Title: Ixodes ricinus midgut after three days of blood feeding compared with unfed ticks (rows 1–264 of 528)

During the slow phase of feeding, hard ticks take up blood gradually while midgut digestive cells grow and begin intracellular digestion of host proteins. Midguts of adult Ixodes ricinus were dissected from unfed ticks and from ticks fed for three days on guinea pigs, washed, and their proteins compared.

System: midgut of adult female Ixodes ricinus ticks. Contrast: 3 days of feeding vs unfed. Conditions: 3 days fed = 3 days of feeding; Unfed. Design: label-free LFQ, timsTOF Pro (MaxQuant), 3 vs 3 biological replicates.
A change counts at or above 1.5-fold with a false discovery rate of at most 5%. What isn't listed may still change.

Of 1003 proteins tested, 264 were higher and 264 lower in “3 days fed” than in “Unfed”.

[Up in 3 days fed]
Putative peritrophic membrane chitin binding protein (A0A131XX37): 110x, 3/3 agree; Putative peritrophic membrane chitin binding protein (V5IES6): 18x, 3/3 agree; ATP-citrate synthase (V5I497): 15x, 3/3 agree; Putative er protein with keel retention signal (A0A0K8RAF0): 13x, 3/3 agree; putative ribosomal protein l19, partial (A0A131XX88): 12x, 3/3 agree; Putative secreted protein (A0A131Y9C2): 10x, 3/3 agree; putative 60s ribosomal protein l14 (A0A0K8RL95): 9.7x, 3/3 agree; Beta-hexosaminidase (V5H217): 9.3x, 3/3 agree; Putative dna-bridging protein baf (A0A0K8R5J6): 8x, 3/3 agree; putative 40s ribosomal protein s11 (A0A131Y3C1): 7.5x, 3/3 agree; putative niemann-pick (A0A090XBR7): 7.3x, 3/3 agree; putative degradation arginine-rich protein for mis-folding - signalP detected (A0A0K8R9X6): 7.1x, 3/3 agree; 60S ribosomal protein L23 (A0A0K8RHM7): 7x, 3/3 agree; Putative conserved secreted protein (V5ICT5): 6.6x, 3/3 agree; putative 40s ribosomal protein s18 (A0A131Y200): 6.4x, 3/3 agree; putative thioredoxin/protein disulfide isomerase - signalP detected (V5H1Y6): 6.2x, 3/3 agree; Putative secreted protein (V5IJL8): 6.1x, 3/3 agree; Putative hydrolytic enzyme of the alpha/beta hydrolase fold (V5IJN1): 5.7x, 3/3 agree; 60S ribosomal protein L13 (A0A0K8RKW5): 5.6x, 3/3 agree; putative xin actin-binding repeat-containing protein 2 (V5IFH0): 5.2x, 3/3 agree; Heat shock protein 83 (A0A0K8RGG2): 5x, 3/3 agree; Polyadenylate-binding protein (V5HJ17): 4.9x, 3/3 agree; Putative cathepsin b (V5HDT5): 4.7x, 3/3 agree; Putative antigen b membrane protein (A0A147BMG4): 4.7x, 3/3 agree; putative 60s ribosomal protein l5 (A0A131XPJ8): 4.5x, 3/3 agree; Putative ribosomal protein (rpl4): 4.4x, 3/3 agree; putative alkaline phosphatase tissue-nonspecific isozyme - signalP detected (V5H3K2): 4.4x, 3/3 agree; Calreticulin (A0A2L1FDS6): 4.4x, 3/3 agree; putative 60s ribosomal protein l24 (A0A0K8R9L3): 4.2x, 3/3 agree.
Putative ribosomal protein (A0A0K8RD43): 4.2x, 3/3 agree; Putative vigilin (V5HQC5): 4.2x, 3/3 agree; putative ribosomal protein l27a (A0A0K8RA30): 4.2x, 3/3 agree; 60S ribosomal protein L32 (rpl32): 4x, 3/3 agree; 40S ribosomal protein S4 (rps4): 4x, 3/3 agree; 60S ribosomal protein L18 (V5HXA8): 3.9x, 3/3 agree; 60S ribosomal protein L40 (A0A0K8RBC3): 3.7x, 3/3 agree; 40S ribosomal protein S6 (A0A0K8RFJ9): 3.7x, 3/3 agree; Putative reticulocalbin calumenin dna supercoiling factor (V5IC75): 3.6x, 3/3 agree; 60S ribosomal protein L34 (V5HKG2): 3.5x, 3/3 agree; Putative calnexin (A0A090XFE9): 3.3x, 3/3 agree; Putative vesicle coat complex copii subunit sec24/subunit sfb2 (A0A6M2DCU7): 3.2x, 3/3 agree; Putative 40s ribosomal protein (A0A0K8RPK0): 3.2x, 3/3 agree; 40S ribosomal protein S3a (A0A0K8RKF6): 3.2x, 3/3 agree; putative eukaryotic translation initiation factor 2 subunit 1 (A0A131XRK2): 3.2x, 3/3 agree; Putative secreted protein (V5HHC0): 3.2x, 3/3 agree; 40S ribosomal protein S15 (A0A0K8RNR6): 3.1x, 3/3 agree; Putative conserved secreted protein (A0A0K8RGE6): 3.1x, 3/3 agree; putative leucine-rich repeat-containing protein 59 - probable fragment (A0A131Y2E8): 3.1x, 3/3 agree; Putative cathepsin b-like cysteine protease form 1 (A0A090XD06): 3.1x, 3/3 agree; putative vesicle coat protein clathrin light chain (A0A131XWC4): 3x, 3/3 agree; Heme-inducible glutathione S-transferase (GST1): 3x, 3/3 agree; putative 60s ribosomal protein l10a (A0A0K8RGU4): 3x, 3/3 agree; putative enoyl-coa hydratase, partial (A0A131Y0D6): 3x, 3/3 agree; putative academ-2 adi, partial (V5H192): 2.9x, 3/3 agree; Protein disulfide-isomerase (A0A0K8R3S4): 2.9x, 3/3 agree; Putative gamma-interferon inducible lysosomal thiol reductase (V5HBD3): 2.9x, 3/3 agree; putative secreted protein precursor (A0A131Y9N9): 2.8x, 3/3 agree; 40S ribosomal protein S30 (V5HHG8): 2.8x, 3/3 agree.
HECT-type E3 ubiquitin transferase (V5HL08): 2.8x, 3/3 agree; Putative membrane coat complex retromer subunit vps26 (V5H0U0): 2.8x, 3/3 agree; Putative 60s ribosomal protein l10 (A0A0K8R804): 2.7x, 3/3 agree; putative ribosomal protein l8 (Irseq_1021504): 2.7x, 3/3 agree; putative mitochondrial adp/atp carrier (A0A131Y0U7): 2.7x, 3/3 agree; putative cyclophilin a (Irseq_1023262): 2.7x, 3/3 agree; putative heat shock 70 kda protein 5 (A0A0K8RIU3): 2.7x, 3/3 agree; 40S ribosomal protein S8 (A0A0K8RQ35): 2.6x, 3/3 agree.

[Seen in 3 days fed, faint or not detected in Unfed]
putative ml domain protein, partial (A0A131Y8I5): 3/3 replicates; Putative ml domain protein (A0A0K8RNX9): 3/3 replicates; putative mucin - signalP detected (seqSigP-949932): 3/3 replicates; Putative catalytic domain of chitin deacetylase-like protein (V5H1L6): 3/3 replicates; Putative peritrophic membrane chitin binding protein (V5GJA3): 3/3 replicates; 3-oxoacyl-[acyl-carrier-protein] reductase (V5HE67): 3/3 replicates; Putative deoxyribonuclease ii (A0A147BGZ2): 3/3 replicates; Putative trypsin-like serine protease (A0A6B0VD03): 3/3 replicates; Putative peritrophic membrane chitin binding protein (V5GKB2): 3/3 replicates; putative ml domain-containing protein, partial (A0A131YB80): 3/3 replicates; putative ml domain-containing protein, partial (A0A131Y8W8): 3/3 replicates; 60S ribosomal protein L36 (A0A0K8RCL3): 3/3 replicates; Putative peritrophic membrane chitin binding protein (V5H8J2): 3/3 replicates; Putative conserved secreted protein (V5HBP7): 3/3 replicates; Ribosomal protein L37 (A0A0K8RCL8): 3/3 replicates; Putative reeler (V5HC21): 3/3 replicates; putative mucin (Irseq_1010730): 3/3 replicates; Putative catalytically inactive chitinase-like lectin (A0A131Y9M9): 3/3 replicates.
putative conserved secreted protein precursor, partial (A0A131Y4C3): 3/3 replicates; putative ribosomal s17 (Irseq_795027): 3/3 replicates; Peptidylprolyl isomerase (A0A0K8RGC6): 3/3 replicates; putative peritrophic membrane chitin binding protein, partial (A0A131Y8N3): 3/3 replicates; putative mucin - 20 OH-glycosylation sites - 20 NetOglyc sites (Irseq_1028499): 3/3 replicates; 60S ribosomal protein L13a (rpl13A): 3/3 replicates; 60S ribosomal protein L27 (A0A0K8RRF9): 3/3 replicates; putative multiple coagulation factor deficiency 2-like protein - signalP detected (A0A6B0UYS0): 3/3 replicates; putative mam and ldl-receptor class a domain-containing protein 2 - 14 OH-glycosylation sites - 14 NetOglyc sites (seqSigP-1097521): 3/3 replicates; putative cytidine deaminase (V5HX25): 3/3 replicates; ML domain-containing protein (Q7YZR7): 3/3 replicates; Putative secreted protein (V5I493): 3/3 replicates; putative sterol o-acyltransferase (A0A147BLN7): 3/3 replicates; putative cysteinyl peptidase - signalP detected (seqSigP-995520): 3/3 replicates; Putative molecular chaperone grp170/sil1 hsp70 superfamily protein (A0A6B0VG57): 3/3 replicates; Putative lpxtg-motif cell wall anchor domain protein (V5H2T4): 3/3 replicates; putative biotinidase and vanin (A0A131Y3F2): 3/3 replicates; putative animal-type fatty acid synthase, partial (V5HD70): 3/3 replicates.
Putative 60s ribosomal protein l26 (A0A0K8RAS4): 3/3 replicates; Putative peritrophic membrane chitin binding protein (A0A090XEI2): 3/3 replicates; RNA helicase (V5I359): 3/3 replicates; Putative granulin (V5H3E8): 3/3 replicates; Putative calcium ion binding protein (V5H2D9): 3/3 replicates; Uncharacterized protein (A0A090X9S7): 3/3 replicates; putative this subgroup includes cystathionine beta-synthase (V5HE91): 3/3 replicates; putative dsrna-activated protein kinase inhibitor p58, partial (A0A131XZK9): 3/3 replicates; Putative secreted protein (V5H909): 3/3 replicates; Putative secreted protein (V5GGX0): 3/3 replicates; putative beta-n-acetylhexosaminidase - signalP detected (seqSigP-659895): 3/3 replicates; Alpha-amylase (V5ICT3): 3/3 replicates; putative l-2-hydroxyglutarate dehydrogenase mitochondrial-like protein - GPI anchored (A0A131Y1R4): 3/3 replicates; putative dihydropyrimidine dehydrogenase (A0A147BNB5): 3/3 replicates; putative cargo transport protein erv29 (A0A131Y1K1): 3/3 replicates; Putative salivary selenoprotein (A0A131Y676): 3/3 replicates; putative secreted protein (A0A131YB55): 3/3 replicates; putative family s9 unassigned peptidase (A0A0K8RGQ9): 3/3 replicates.
putative peritrophic membrane chitin binding protein - 20 OH-glycosylation sites - 20 NetOglyc sites (Irseq_1028502): 3/3 replicates; Putative mam domain protein (V5GM05): 3/3 replicates; Conserved secreted protein precursor (seqSigP-1160386): 3/3 replicates; Putative cathepsin b (V5H0E3): 3/3 replicates; putative long-chain acyl-coa synthetase amp-forming, partial (A0A0K8R8T1): 3/3 replicates; putative actin-binding protein coronin (A0A090XD67): 3/3 replicates; putative serine carboxypeptidase - signalP detected (A0A6B0VB11): 3/3 replicates; Putative pseudouridine-5-phosphate glycosidase (V5IGF1): 3/3 replicates; putative molecular chaperone of the grpe family (A0A0K8RHS1): 3/3 replicates; protein serine/threonine kinase, partial (V5ICT8): 3/3 replicates; putative protein 5nuc (A0A131XZE6): 3/3 replicates; Putative lipid storage (V5HID1): 3/3 replicates.

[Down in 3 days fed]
putative acetyl-coa hydrolase (A0A0K8RB95): 52x, 3/3 agree; Putative conserved secreted protein (V5ID45): 46x, 3/3 agree; Putative cysteine s-methyltransferase (V5HKG8): 34x, 3/3 agree; Putative secreted protein (A0A090X9D1): 27x, 2/2 agree; Putative cuticle protein (A0A0K8RH49): 12x, 2/2 agree; Putative sulfotransferase (V5H088): 12x, 2/2 agree; Putative serine protease-like protein (V5HFD4): 11x, 2/2 agree; Putative salivary kunitz domain protein (A0A147BW46): 11x, 3/3 agree; Ferritin (Fer): 10x, 3/3 agree; putative rho guanine nucleotide exchange factor cdep (A0A131XZG4): 9.8x, 3/3 agree; putative catalase pediculus us corporis catalase (A0A131XP47): 9.6x, 3/3 agree; Putative secreted protein (V5GM17): 8.2x, 2/2 agree; Putative formyltetrahydrofolate dehydrogenase (A0A147BL70): 7.7x, 2/2 agree; Putative cell-matrix adhesion (V5HCH2): 7.2x, 3/3 agree; putative 3-ketoacyl-coa thiolase (Irseq_628994): 6.5x, 3/3 agree; Beta-N-acetylhexosaminidase (V5ICC8): 6.3x, 3/3 agree; Solute carrier organic anion transporter family member (V5H8F9): 5.6x, 2/2 agree.
Putative enoyl-coa hydratase/isomerase (A0A0K8R6Z2): 5.3x, 3/3 agree; Spectrin beta chain (V5GYK8): 5.2x, 3/3 agree; Conserved secreted protein precursor (V5HNL0): 5.2x, 3/3 agree; Uncharacterized protein (V5H3Q0): 5.2x, 3/3 agree; Preprodefensin (A0A0K8RNY7): 5.1x, 3/3 agree; putative secreted protein precursor, partial (V5H559): 5x, 3/3 agree; Putative glyoxylase (A0A0K8RNZ5): 5x, 3/3 agree; putative prohibitins and stomatins of the pid superfamily protein (A0A131XZ04): 4.8x, 3/3 agree; Putative serine protease-like protein (V5HAY7): 4.8x, 3/3 agree; Putative differentiation-related protein (A0A0K8RDN7): 4.8x, 3/3 agree; Conserved secreted protein precursor (Irseq_1001926): 4.7x, 3/3 agree; Putative actin-binding lim zn-finger protein limatin involved in axon guidance (V5HPS8): 4.7x, 3/3 agree; putative transketolase (Irseq_748685): 4.7x, 3/3 agree; putative o-methyltransferase (Irseq_1024096): 4.6x, 3/3 agree; Putative conserved secreted protein (V5I1C9): 4.5x, 3/3 agree; putative nucleoside diphosphate-sugar hydrolase of the mutt nudix family (A0A131Y0B8): 4.5x, 2/2 agree; Putative ventricular cardiac muscle cell development (V5HVD8): 4.2x, 3/3 agree.
Putative mucin-2-like protein (V5HFM3): 4.2x, 2/2 agree; putative tetraspanin family ixodes ricinus - probable fragment - signalP detected - 2 predicted membrane helices - GPI anchored (V5ICR4): 4.1x, 3/3 agree; putative profilin binds actin monomers (A0A131Y447): 4.1x, 3/3 agree; putative cysteine proteinase - signalP detected (A0A147BI21): 4x, 3/3 agree; putative nuclear envelope protein lamin (A0A131Y0I2): 3.7x, 3/3 agree; Putative dorsal switch protein 1 (A0A0K8RGA7): 3.7x, 3/3 agree; Putative phosphoglucomutase (V5H0V0): 3.6x, 2/2 agree; Putative microplusin (A0A0K8RHV4): 3.6x, 3/3 agree; putative dihydroorotase (A0A131XVM5): 3.5x, 3/3 agree; putative ubiquitin c-terminal hydrolase uchl1 (A0A131Y8Y7): 3.5x, 3/3 agree; Putative nidogen (V5ICX2): 3.4x, 3/3 agree; putative protein (V5ICH7): 3.4x, 2/2 agree; Putative secreted protein (V5H3J1): 3.4x, 3/3 agree; S-adenosylmethionine synthase (V5IK37): 3.3x, 3/3 agree; putative glutathione s-transferase (A0A0K8RL46): 3.3x, 2/2 agree; putative m20 domain-containing peptidase (A0A131XVD3): 3.3x, 3/3 agree; Putative very long-chain specific acyl-coa dehydrogenase mitochondrial-like protein (A0A147BTT7): 3.3x, 2/2 agree.
putative sodium/potassium-transporting atpase subunit beta-2-like protein - 2 predicted membrane helices (A0A0K8R6L0): 3.2x, 3/3 agree; putative 3-ketoacyl-coa thiolase mitochondrial (A0A131XWM5): 3.2x, 3/3 agree; putative c1-tetrahydrofolate synthase - probable fragment (A0A090XDT2): 3.2x, 2/2 agree; Ribose-5-phosphate isomerase (A0A147BUC1): 3.2x, 3/3 agree; Putative rgs-gaip (V5HHX5): 3.2x, 3/3 agree; putative sulfotransferase, partial (A0A131XXD0): 3.1x, 3/3 agree; putative l-idonate 5-dehydrogenase (Irseq_999511): 3.1x, 3/3 agree; Putative hydroxyacylglutathione hydrolase (A0A0K8RKN6): 3.1x, 3/3 agree; putative signal transduction protein p25, partial (A0A131YCC3): 3x, 3/3 agree; Putative netrin axonal chemotropic factor (A0A6B0VG42): 3x, 3/3 agree; putative laminin - signalP detected (A0A131Y4A5): 3x, 3/3 agree; Putative leucine-rich acidic nuclear protein (A0A090XAP8): 3x, 3/3 agree; Putative ankyrin (V5H7N7): 3x, 3/3 agree; Putative 16 kDa thioredoxion (A0A0K8RA69): 2.9x, 3/3 agree; Glutathione peroxidase (A0A090X8N8): 2.9x, 3/3 agree.

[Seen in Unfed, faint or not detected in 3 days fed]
Putative chitin binding peritrophin-a domain protein (V5GHJ0): 3/3 replicates; putative methyltransferase (A0A131Y370): 3/3 replicates; Putative btsp (A0A147BWI8): 3/3 replicates; Uncharacterized protein (V5GJT1): 3/3 replicates; putative cystatin-2 precursor, partial (V5H0Y7): 3/3 replicates; putative chymotrypsin-c precursor, partial (A0A131XYL3): 3/3 replicates; putative replication factor-a protein 1, partial (A0A131Y3Z5): 3/3 replicates; Putative mam domain protein (V5HNY8): 3/3 replicates; Putative secreted protein (V5HBI1): 3/3 replicates; Putative cuticular protein analogous to peritrophins 3-e (A0A147BVC4): 3/3 replicates; putative splicing factor 3b subunit 4 ixodes ricinus (A0A0K8RM58): 3/3 replicates; putative formimidoyltransferase-cyclodeaminase (A0A131XP82): 3/3 replicates; putative defensin - Conserved membrane protein putative - Membrane anchor detected - 2 predicted membrane helices (A0A147BWR2): 3/3 replicates; putative mitochondrial/plastidial beta-ketoacyl-acp reductase (A0A131XZU9): 3/3 replicates; Putative vitellogenin-2 (V5GJN1): 3/3 replicates; RNA helicase (V5I3Y5): 3/3 replicates; putative secreted papa repeat protein, partial (V5GZP6): 3/3 replicates; putative alpha tubulin (A0A131XVH2): 3/3 replicates.
putative acetylcholinesterase/butyrylcholinesterase signal transduction mechanism - signalP detected (Irseq_1033263): 3/3 replicates; putative cathepsin b - signalP detected (seqSigP-626681): 3/3 replicates; putative mucin - signalP detected - GPI anchored (seqSigP-945427): 3/3 replicates; Proteasome subunit alpha type (A0A0K8RPU0): 3/3 replicates; putative alternative splicing factor, partial (V5HF90): 3/3 replicates; Putative acyl-coa synthetase (A0A090XFH6): 3/3 replicates; putative synaptic vesicle membrane protein vat-1 log-like isoform x1 (A0A131XZT3): 3/3 replicates; Uncharacterized protein (V5I185): 3/3 replicates; putative protein ndrg1 - 11 OH-glycosylation sites - 11 NetOglyc sites (V5HQU4): 3/3 replicates; putative flotillin (A0A131Y4T1): 3/3 replicates; putative ca2+-binding actin-bundling protein actinin - probable fragment (A0A131XXQ7): 3/3 replicates; Uncharacterized protein (V5IJF2): 3/3 replicates; Putative tetraspanin family (V5HFA0): 3/3 replicates; Putative secreted protein (V5HKA9): 3/3 replicates; Isocitrate dehydrogenase (A0A0K8R4R6): 3/3 replicates; putative ca2+/calmodulin-dependent protein kinase ii (V5HJQ1): 3/3 replicates; Putative gamma-butyrobetaine2-oxoglutarate dioxygenase (V5HDN5): 3/3 replicates; putative acetylcholinesterase/butyrylcholinesterase (A0A131Y139): 3/3 replicates.
putative secreted protein, partial (A0A131Y7K5): 3/3 replicates; Putative adhesion-type protein (A0A6B0VED9): 3/3 replicates; putative cytotoxin - signalP detected (seqSigP-636763): 3/3 replicates; Putative transformation upregulated nuclear protein (V5IHP7): 3/3 replicates; Uncharacterized protein (V5IFE9): 3/3 replicates; putative cystathionine beta-lyases/cystathionine gamma-synthase (A0A0K8RQR0): 3/3 replicates; putative neural cell adhesion molecule l1 - probable fragment (Irseq_638533): 3/3 replicates; Putative til domain protein (A0A0K8RNV1): 3/3 replicates; Putative prosaposin (A0A0K8RRK3): 3/3 replicates; putative ornithine aminotransferase mitochondrial isoform 2 (A0A131XY06): 3/3 replicates; putative dna-directed rna polymerase i subunit rpa49-like protein (A0A131Y9F5): 3/3 replicates; Glutamate synthase (NADPH) (V5H282): 3/3 replicates; Putative mitochondrial/plastidial beta-ketoacyl-acp reductase (A0A131Y3Y3): 3/3 replicates; putative glycogen phosphorylase (A0A131Y0H4): 3/3 replicates; putative 20s proteasome regulatory subunit alpha type (A0A131Y0L0): 3/3 replicates; putative protein - signalP detected - 4 predicted membrane helices (Irseq_679955): 3/3 replicates; putative serine protease - signalP detected (Irseq_930221): 3/3 replicates; putative calcium/calmodulin-dependent serine protein kinase/membrane-associated guanylate kinase (A0A131Y0Z9): 3/3 replicates.
putative neural cell adhesion molecule l1 (Irseq_949416): 3/3 replicates; putative microplusin (Irseq_1047219): 3/3 replicates; Putative glyoxylate/hydroxypyruvate reduct (V5GSI9): 3/3 replicates; Putative beta-keto acyl carrier protein reductase (A0A6B0V4C1): 3/3 replicates; putative camp-dependent protein kinase type ii regulatory subunit (A0A131XTD4): 3/3 replicates; Secretory carrier-associated membrane protein (V5HX67): 3/3 replicates; putative beta-keto acyl carrier protein reductase (V5HQ04): 3/3 replicates; putative hnrnp-l/ptb/hephaestus splicing factor family (V5HXC0): 3/3 replicates; Putative tomosyn (V5HRB4): 3/3 replicates; putative alpha-d-galactosidase melibiase, partial (V5GIZ7): 3/3 replicates; Putative lamin b receptor (A0A147BGY7): 3/3 replicates; Putative ca2+ sensor ef-hand superfamily (A0A0K8RLI6): 3/3 replicates.

Peritrophic membrane chitin-binding proteins and ML-domain proteins rise or appear, as do ribosomal proteins, ATP-citrate synthase and a cathepsin B. Ferritin and catalase are markedly lower than in unfed midguts, as are several fatty acid oxidation enzymes.